**Saccharomyces cerevisiae YDL157C Uncharacterized protein YDL157C, mitochondrial**

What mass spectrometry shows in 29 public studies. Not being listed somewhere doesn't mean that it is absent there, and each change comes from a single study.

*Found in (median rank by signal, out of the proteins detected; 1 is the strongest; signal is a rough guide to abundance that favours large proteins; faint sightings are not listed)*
cultured cells [rank 2300 of 3800 (19 studies, middle half 1500 to 2400)]

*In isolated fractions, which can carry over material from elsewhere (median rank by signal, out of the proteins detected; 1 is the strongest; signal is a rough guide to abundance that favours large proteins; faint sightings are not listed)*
cultured cells, mitochondria [rank 670 of 2600 (3 studies, 410 to 740)]
cultured cells, nucleus [rank 930 of 3300 (1 study)]
cultured cells, 3,000 g pellet [rank 1100 of 3900 (1 study)]

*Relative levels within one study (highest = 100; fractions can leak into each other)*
fractions of cultured cells: 3,000 g pellet 100, 1,000 g pellet 96, 6,000 g pellet 24

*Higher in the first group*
ethanol vs glucose as carbon source, wild type, in Saccharomyces cerevisiae cells: 1.8× (n=4)
oleate vs glucose as carbon source, in whole cells of Saccharomyces cerevisiae strain BY4741: 2.5× (n=4)

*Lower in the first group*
tunicamycin (4 h) vs untreated, in wild-type Saccharomyces cerevisiae cells grown in SCD medium: 1.8× (n=4)
nitrogen limitation (C/N 30) vs carbon limitation, in Saccharomyces cerevisiae chemostat cultures at dilution rate 0.2 per hour: 1.4× (n=2)
nitrogen limitation (C/N 50) vs carbon limitation, in Saccharomyces cerevisiae chemostat cultures at dilution rate 0.2 per hour: 1.6× (n=2)
heat stress 37 °C for 30 min vs 25 °C, both with bortezomib, in Saccharomyces cerevisiae cells in culture, treated with bortezomib: 1.6× (n=3)
heat stress 42 °C for 30 min vs 25 °C, both with bortezomib, in Saccharomyces cerevisiae cells in culture, treated with bortezomib: 2× (n=3)
42 °C for 60 min vs 25 °C, Hsf1-depleted Msn2/4-deleted cells, in Saccharomyces cerevisiae cells: 4.3× (n=3)
37 °C for 60 min vs 25 °C, Hsf1-depleted Msn2/4-deleted cells, in Saccharomyces cerevisiae cells: 2.8× (n=3)
42 °C for 30 min vs 25 °C, Hsf1-depleted Msn2/4-deleted cells, in Saccharomyces cerevisiae anchor-away strain cells: 2.8× (n=3)
8 mM DTT (2 h) vs untreated, in whole-cell homogenate of Saccharomyces cerevisiae (strain SSY122) cells grown in SCD medium: 1.7× (n=3)
prior heat shock vs no heat shock, 20 h glucose starvation, in haploid Saccharomyces cerevisiae cells grown in SCD medium: 2× (n=4)

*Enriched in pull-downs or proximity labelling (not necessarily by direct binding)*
Psd1-His vs untagged wild type, in Psd1-His containing complexes from mitochondria of Saccharomyces cerevisiae: 5.7× (n=4)
intermembrane space APEX vs no APEX, wild type, in streptavidin pull-downs of biotinylated proteins from isolated mitochondria of Saccharomyces cerevisiae: quantified only in WT IMS-APEX (n=4)